NPTXR (Neuronal pentraxin receptor), Homo sapiens

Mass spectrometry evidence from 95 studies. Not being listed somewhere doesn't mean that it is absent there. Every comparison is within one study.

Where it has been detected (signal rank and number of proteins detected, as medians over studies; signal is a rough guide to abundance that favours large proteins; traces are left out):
cerebrospinal fluid — no. 120 of 720 (33 studies, middle half 100 to 150)
perirhinal cortex — no. 520 of 4900 (1 study)
CA1 region of hippocampus — no. 600 of 5300 (1 study)
dentate gyrus — no. 600 of 4900 (1 study)
amygdala — no. 430 of 1700 (1 study)
Ewing sarcoma cells — no. 1000 of 7300 (1 study)
Merkel cell carcinoma xenograft tumor (Homo sapiens with Mus musculus) — no. 1300 of 11000 (1 study)
hippocampus — no. 850 of 4100 (4 studies, 510 to 1000)
entorhinal cortex — no. 950 of 4800 (1 study)
hippocampal graft (Homo sapiens with Mus musculus) — no. 1200 of 7600 (1 study)
urine — no. 850 of 2100 (2 studies, 770 to 930)
premotor cortex — no. 1200 of 3700 (1 study)
temporal lobe — no. 1300 of 3800 (1 study)
cerebral cortex — no. 1600 of 5500 (4 studies, 1500 to 1900)
brain — no. 1900 of 4500 (2 studies, 1600 to 2100)
prefrontal cortex — no. 2600 of 8500 (1 study)
motor cortex — no. 1900 of 3000 (1 study)
temporal cortex — no. 2400 of 4800 (2 studies, 2000 to 2800)
frontal cortex — no. 2200 of 3900 (4 studies, 520 to 3400)
COR-L24 cells — no. 3600 of 8500 (1 study)
white matter — no. 3300 of 6900 (1 study)
blastocyst — no. 3600 of 5800 (1 study)
pancreatic cancer cells — no. 3800 of 6300 (1 study)
ARPE-19 cells — no. 4500 of 8300 (1 study)
double-positive cells — no. 3900 of 5800 (1 study)
iPSC-derived midbrain dopaminergic neurons — no. 4300 of 6800 (2 studies, 3600 to 4900)
neurons — no. 4000 of 5800 (1 study)
iPSC-derived neural cells — no. 4800 of 8300 (1 study)
KCNR cells — no. 5100 of 8700 (1 study)
A549 cells — no. 4500 of 6500 (1 study)
LPS141 cells — no. 5000 of 8200 (1 study)
NCI-H1975 cells — no. 5100 of 7900 (1 study)
iPSC-derived dopaminergic neurons — no. 5600 of 8800 (1 study)

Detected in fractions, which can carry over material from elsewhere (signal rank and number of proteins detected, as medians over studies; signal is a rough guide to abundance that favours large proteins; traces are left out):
cerebrospinal fluid, depleted of abundant proteins — no. 86 of 750 (3 studies, 69 to 210)
cerebrospinal fluid, bead-enriched fraction — no. 150 of 880 (1 study)
cerebrospinal fluid, extracellular vesicles — no. 230 of 1300 (1 study)
hippocampus, RIPA buffer extract — no. 440 of 4200 (1 study)
HEK293 cells, culture medium — no. 320 of 1300 (1 study)
SW480 cells, culture medium — no. 970 of 5100 (1 study)
hippocampus, lysis buffer extract — no. 1000 of 4300 (1 study)

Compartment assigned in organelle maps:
nucleus (UniProt gives membrane) — NCI-H1568 cells, NCI-H727 cells
endoplasmic reticulum — U2OS cells

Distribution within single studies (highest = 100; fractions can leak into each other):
bone cancer cell lines 100, biliary tract cancer cell lines 92, prostate cancer cell lines 74, urinary tract cancer cells 72, down to haematopoietic and lymphoid cancer cell lines 15
MDA-MB-157 cells 100, HCC1143 cells 97, MCF7 cells 67, BT-20 cells 49, down to HCC38 cells 42
HCC1937 cells 100, SUM185PE cells 63, HCC2157 cells 57, HCC1599 cells 54, down to BT-549 cells 36
COR-L24 cells 100, KYSE-270 cells 17, TT cells 8

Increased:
bleomycin (60 ug/mL, 72 h) vs DMSO control [human A549 lung adenocarcinoma cells]: 1.6× (n=5)
cisplatin vs dimethylformamide vehicle [human A549 lung carcinoma cells]: 2× (n=5)
differentiated glioma cells vs glioma stem-like cells [conditioned medium of patient-derived human glioblastoma cell lines MGG4, MGG6 and MGG8]: quantified only in differentiated cells (n=3)
YRDC knockdown vs control knockdown, both in high threonine medium [human GSC456 glioblastoma stem cells]: 1.5× (n=4)
RSL3 vs vehicle (DMSO) [human HT-1080 fibrosarcoma cells]: 1.4× (n=3)
Ngn2-induced neurons (18 days) vs hiPSCs [human hiPSC-derived Ngn2-induced neurons vs human hiPSCs]: 5.1× (n=2)
day 2 vs day 0 of neuronal differentiation [H9 human embryonic stem cells differentiating into induced neurons by NGN2 induction]: 2.1× (n=2)
day 6 vs day 0 of neuronal differentiation [H9 human embryonic stem cells differentiating into induced neurons by NGN2 induction]: 1.3× (n=2)
day 8 vs day 0 of neuronal differentiation [H9 human embryonic stem cells differentiating into induced neurons by NGN2 induction]: 1.5× (n=2)
day 10 vs day 0 of neuronal differentiation [H9 human embryonic stem cells differentiating into induced neurons by NGN2 induction]: 1.4× (n=2)
ATG12 knockout vs wild type [human H9 embryonic stem cell-derived induced neurons at day 20 of differentiation]: 1.4× (n=4)
day 11 of differentiation vs day 0 iPSCs [human Ff-I01 iPSCs differentiated into hepatocyte-like cells in 2D culture]: 14× (n=3)
day 13 of differentiation vs day 0 iPSCs [human Ff-I01 iPSCs differentiated into hepatocyte-like cells in 2D culture]: 12× (n=3)
squamous cell carcinoma vs adenocarcinoma [early-stage non-small cell lung cancer tumours]: 1.3× (n=32)
large cell neuroendocrine carcinoma vs adenocarcinoma [early-stage non-small cell lung cancer tumours]: 2.4× (n=10)
long-term estrogen-deprived (LTED) cells in their own estrogen-free medium vs parental cells in normal medium [human MCF7 breast cancer cells]: 5.6× (n=3)
tamoxifen-resistant (TAMR) cells with 4-hydroxytamoxifen vs parental cells in normal medium [human MCF7 breast cancer cells]: 2.3× (n=3)
long-term estrogen deprivation vs parental regular medium [human MCF7 breast cancer cells]: 3.7× (n=3)
RMC-7977 (168 h) vs DMSO [human PANC-1 pancreatic cancer cells]: 2.1× (n=3)
12 h after enzymatic dissociation vs undissociated monolayer [human induced pluripotent stem cell-derived retinal pigment epithelium monolayers]: 1.5× (n=3)

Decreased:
BRG1 knockout after 8 months vs early time point [human HCT116 colorectal cancer cells]: 1.4× (n=2)
IFN-γ (24 h) vs no IFN-γ, both with PTP4A1 siRNA [human NCI-H1944 lung adenocarcinoma cells]: 1.5× (n=3)
semantic dementia vs non-demented controls [laser-microdissected grey matter of temporal cortex from human post-mortem brain]: 1.8× (n=22)
CKD stage 5 vs CKD stage 1 [urine of adult people]: 3.7× (n=9)

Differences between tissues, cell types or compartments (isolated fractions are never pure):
density fraction 4 (endo-lysosomal-enriched EVs) vs fraction 1 (plasma membrane-enriched EVs) [extracellular vesicles isolated by density gradient from postmortem brain tissue of individuals with Alzheimer's disease]: 2× higher (n=8)
density fraction 7 (mitochondria-enriched EVs) vs fraction 4 (endo-lysosomal-enriched EVs) [extracellular vesicles isolated by density gradient from postmortem brain tissue of individuals with Alzheimer's disease]: 1.6× lower (n=8)
isolated cerebral vessels vs bulk cortical tissue [cortical brain tissue of healthy adult humans]: 6.3× lower (n=4)
extracellular vesicles vs input CSF [Homo sapiens cerebrospinal fluid]: 3.6× lower (n=2, technical repeats)